**Cricetulus griseus Cdk9, Cell division protein kinase 9**

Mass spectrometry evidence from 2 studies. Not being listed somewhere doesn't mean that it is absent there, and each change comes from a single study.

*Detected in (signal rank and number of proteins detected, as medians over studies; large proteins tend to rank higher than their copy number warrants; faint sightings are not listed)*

  CHO-K1 cells [rank 2700 of 5000 (2 studies)]
  CHO-K1GS cells [rank 2700 of 4700 (1 study)]

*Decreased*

  stationary phase (168 h) vs exponential growth phase (96 h) [non-antibody-producing CHO-K1GS cells grown in shake-flask culture]: 1.6-fold (n=4)